**Solanum lycopersicum LOC101246658 60S ribosomal protein L23A [A0A3Q7HVY6]**

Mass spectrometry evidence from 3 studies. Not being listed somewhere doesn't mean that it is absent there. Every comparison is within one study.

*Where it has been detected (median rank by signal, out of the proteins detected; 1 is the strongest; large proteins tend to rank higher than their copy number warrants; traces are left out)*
- leaf	#78 of 2100 (1 study)
- stamen	#370 of 2100 (1 study)

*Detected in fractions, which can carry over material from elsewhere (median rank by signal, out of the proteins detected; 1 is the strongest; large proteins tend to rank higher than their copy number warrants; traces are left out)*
- phloem exudate	#460 of 1900 (1 study)